# Caprylic acid

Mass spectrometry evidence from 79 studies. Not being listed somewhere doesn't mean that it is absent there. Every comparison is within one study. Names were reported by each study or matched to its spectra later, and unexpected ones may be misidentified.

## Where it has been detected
blood plasma (Homo sapiens) — 15 studies
blood serum (Homo sapiens) — 6 studies
feces (Homo sapiens) — 4 studies
cultured cells (Escherichia coli) — 3 studies
cerebrospinal fluid (Homo sapiens) — 2 studies
urine (Homo sapiens) — 2 studies
platelets (Homo sapiens) — 2 studies
liver (Homo sapiens) — 2 studies
blood (Homo sapiens) — 2 studies
A375 cells (Homo sapiens) — 2 studies
blood plasma (Mus musculus) — 2 studies
bone marrow-derived macrophages (Mus musculus) — 2 studies
kidney (Mus musculus) — 2 studies
feces (Mus musculus) — 2 studies
liver (Mus musculus) — 2 studies
colon (Mus musculus) — 2 studies
heart (Mus musculus) — 2 studies
blood serum (Mus musculus) — 2 studies
frontal cortex (Mus musculus) — 2 studies
feces (microbial community with Homo sapiens) — 2 studies
blood serum (Bos indicus) — 1 study
skeletal muscle (Bos taurus) — 1 study
cultured cells (Breviolum minutum) — 1 study
duodenum (Canis lupus familiaris) — 1 study
ileum (Canis lupus familiaris) — 1 study
colon (Canis lupus familiaris) — 1 study
rectum (Canis lupus familiaris) — 1 study
cultured cells (Eggerthella lenta) — 1 study
feces (Felis catus) — 1 study
cultured cells (Fusobacterium nucleatum) — 1 study
breast (Homo sapiens) — 1 study
armpit skin surface (Homo sapiens) — 1 study
K562 cells (Homo sapiens) — 1 study
thyroid (Homo sapiens) — 1 study
colorectal cancer cells (Homo sapiens) — 1 study
primary tumor (Homo sapiens) — 1 study
metastatic tumor (Homo sapiens) — 1 study
U2OS cells (Homo sapiens) — 1 study
A375-VR cells (Homo sapiens) — 1 study
red blood cells (Homo sapiens) — 1 study
brain (Mesocricetus auratus) — 1 study
blood plasma (Mirounga angustirostris) — 1 study
bone marrow (Mus musculus) — 1 study
kidney cortex (Mus musculus) — 1 study
duodenum (Mus musculus) — 1 study
brain (Mus musculus) — 1 study
spleen (Mus musculus) — 1 study
heart ventricle (Mus musculus) — 1 study
skeletal muscle (Mus musculus) — 1 study
subcutaneous adipose tissue (Mus musculus) — 1 study
spleen and lymph node CD8+ T cells (Mus musculus) — 1 study
CAR-T cells (Mus musculus) — 1 study
CD8 CAR-T cells (Mus musculus) — 1 study
feces (Mus musculus with Limosilactobacillus reuteri) — 1 study
bone marrow-derived macrophages (Mus musculus with Escherichia coli) — 1 study
CD4+ T cells (Mus musculus) — 1 study
astrocytes (Mus musculus) — 1 study
cultured cells (Porphyromonas gingivalis) — 1 study
liver (Rattus norvegicus) — 1 study
cultured cells (Symbiodinium microadriaticum) — 1 study
cultured cells (Toxoplasma gondii) — 1 study
feces (microbial community with Canis lupus familiaris) — 1 study
feces (microbial community with Mus musculus) — 1 study
stool culture (microbial community) — 1 study

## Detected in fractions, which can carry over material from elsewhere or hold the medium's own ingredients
HT-29 cells, culture medium (Homo sapiens) — 1 study
Caco-2 cells, culture medium (Homo sapiens) — 1 study
reactor water, culture medium (microbial community) — 1 study

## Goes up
antibiotic mix plus Triton X-100 vs untreated [Symbiodinium microadriaticum cultures (strain RT61) grown in F/2 medium]: 1.7x (n=5)
48 h vs 6 h of growth in BHI-R medium [anaerobic liquid cultures of Eggerthella lenta (cells and medium)]: 1.7x (n=3)
exclusive enteral nutrition diet vs omnivore diet [stool of healthy adult volunteers]: 2.9x (n=10)
42 days of cold storage vs 1 day [leukodepleted packed red blood cells from healthy adult donors in ACD-A/AS-3 additive solution, cold-stored]: 1.6x (n=6)
AP20187 30 min vs vehicle, wild-type ATF4 [human U2OS osteosarcoma cells with AP20187-dimerizable PERK]: 2x (n=3)

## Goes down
3 h recovery after race walk vs before race walk [serum of male student race-walking athletes]: 2.3x (n=19)
intestinal epithelium-specific TIGAR knockout vs wild type, both with DSS [colon tissue of TIGAR-floxed mice]: 2x (n=3)
Crohn's disease vs non-IBD controls [human stool samples]: 4.7x (n=56)
4 °C with agitation vs 22 °C with agitation, day 7 of storage [donated human platelet concentrates in plasma]: 1.6x (n=8)
4 °C with agitation vs 22 °C with agitation, day 14 of storage [donated human platelet concentrates in plasma]: 1.7x (n=8)
4 °C without agitation vs 22 °C with agitation, day 14 of storage [donated human platelet concentrates in plasma]: 1.7x (n=8)
primary fibrolamellar carcinoma vs adjacent non-malignant liver [tumor tissue from people with fibrolamellar carcinoma vs liver tissue from people]: 2.7x (n=6)
10 Gy irradiation vs not irradiated, both iron-infused [spleen of mice]: 1.6x (n=5)